Vascular endothelial growth factor receptor 2 (KDR) in Homo sapiens

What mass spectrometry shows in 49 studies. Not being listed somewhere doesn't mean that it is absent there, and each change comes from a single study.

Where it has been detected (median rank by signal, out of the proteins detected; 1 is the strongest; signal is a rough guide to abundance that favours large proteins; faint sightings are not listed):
testis: rank 420 of 2000 (1 study)
endothelial cells: rank 880 of 4300 (1 study)
coronary artery endothelial cells: rank 1400 of 4700 (3 studies, 1300 to 3100)
dermal microvascular endothelial cells: rank 1700 of 6500 (1 study)
MO3.13 cells: rank 940 of 1700 (1 study)
cardiac endothelial cells: rank 2600 of 8400 (1 study)
DKFZ-BT40 cells: rank 2200 of 5600 (1 study)
iPSC-derived astrocytes: rank 2500 of 6900 (2 studies, 1800 to 3200)
lung microvascular endothelial cells: rank 2100 of 4600 (1 study)
endothelial colony forming cells: rank 2900 of 8300 (1 study)
embryoid bodies: rank 2200 of 4700 (1 study)
liver sinusoidal endothelial cells: rank 2700 of 6800 (1 study)
aortic smooth muscle cells: rank 2400 of 5300 (1 study)
blood outgrowth endothelial cells: rank 3100 of 8300 (1 study)
kidney endothelial cells: rank 3200 of 8500 (1 study)
lung endothelial cells: rank 3200 of 8500 (1 study)
skeletal muscle: rank 2600 of 5100 (1 study)
liver endothelial cells: rank 3400 of 8400 (1 study)
DKFZ-BT66 cells: rank 2900 of 5700 (1 study)
BT40 cells: rank 2600 of 4600 (1 study)
aortic endothelial cells: rank 3000 of 6100 (2 studies, 2200 to 3900)
brain endothelial cells: rank 3700 of 8500 (1 study)
TT cells: rank 3700 of 8100 (1 study)
brain microvascular endothelial cells: rank 3400 of 6500 (2 studies, 2100 to 4800)
breast: rank 3400 of 5900 (1 study)
K029A cells: rank 3500 of 6300 (1 study)
umbilical vein endothelial cells: rank 3600 of 6500 (1 study)
embryonic stem cells: rank 3200 of 5100 (1 study)
HUVEC: rank 4300 of 8500 (3 studies, 1500 to 5700)
EGI-1 cells: rank 3600 of 5800 (1 study)
MDA-MB-231 cells: rank 4600 of 9400 (1 study)
glioblastoma: rank 4400 of 8300 (2 studies, 3700 to 5000)
lentoid bodies: rank 4500 of 8700 (1 study)
iPSC-derived endothelial cells: rank 4200 of 6700 (1 study)
placenta barrier model: rank 4300 of 7000 (1 study)
choroid plexus organoids: rank 4300 of 6300 (1 study)
induced pluripotent stem cells: rank 5200 of 8800 (4 studies, 3300 to 6500)
MEG-01 cells: rank 5100 of 7400 (1 study)
iPSC-derived cardiomyocytes: rank 6300 of 11000 (1 study)

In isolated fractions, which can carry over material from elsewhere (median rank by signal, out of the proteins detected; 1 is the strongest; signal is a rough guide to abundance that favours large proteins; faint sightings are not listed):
blood plasma, depleted of abundant proteins: rank 320 of 1600 (2 studies, 200 to 440)

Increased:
1% O2 vs 20% O2 for 7 days, in primary human coronary artery endothelial cells cultured for 7 days: 4.9-fold (n=5)
pitavastatin (24 h) vs DMSO, in LacZ-expressing cells, in chronically BRAF-inhibitor adapted human K029A melanoma cells: 1.4-fold (n=3)
ALKAL2 with lorlatinib vs ALKAL2 alone, 24 h, in human NB1 neuroblastoma cells: 1.3-fold (n=2)
miR-143 mimic vs scrambled control miRNA, in primary human retinal endothelial cells: 1.6-fold (n=4)
laminar shear stress vs static, in human umbilical vein endothelial cells (HUVEC) cultured under flow or static conditions: 2.8-fold (n=4)
oscillatory shear stress vs static, in human umbilical vein endothelial cells (HUVEC) cultured under flow or static conditions: 1.8-fold (n=4)

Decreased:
embryoid body differentiation vs undifferentiated stem cells, in embryoid bodies differentiated from human H9 embryonic stem cells vs human H9 embryonic stem cells: 1.7-fold (n=3)
induced hepatocytes vs iPSCs, both control, in induced hepatocytes differentiated from human iPSCs in culture vs human induced pluripotent stem cells: quantified only in iPSC control (n=5)
day 1 vs day 0 of neuronal differentiation, in H9 human embryonic stem cells differentiating into induced neurons by NGN2 induction: 7.5-fold (n=2)
day 2 vs day 0 of neuronal differentiation, in H9 human embryonic stem cells differentiating into induced neurons by NGN2 induction: 19-fold (n=2)
day 4 vs day 0 of neuronal differentiation, in H9 human embryonic stem cells differentiating into induced neurons by NGN2 induction: 23-fold (n=2)
day 6 vs day 0 of neuronal differentiation, in H9 human embryonic stem cells differentiating into induced neurons by NGN2 induction: 24-fold (n=2); this study has 3 more such comparisons
day 1 vs day 0 of doxycycline-induced NGN3 differentiation, in human NGN3-inducible iPSC-derived neurons (NGN3m line) differentiated in culture: quantified only in Day 0 (n=3)
day 3 vs day 0 of doxycycline-induced NGN3 differentiation, in human NGN3-inducible iPSC-derived neurons (NGN3m line) differentiated in culture: quantified only in Day 0 (n=3)
day 5 vs day 0 of doxycycline-induced NGN3 differentiation, in human NGN3-inducible iPSC-derived neurons (NGN3m line) differentiated in culture: quantified only in Day 0 (n=3)
β-boswellic acid (50 µM, 48 h) vs untreated, in human PC-3 prostate cancer cells: 2.1-fold (n=3)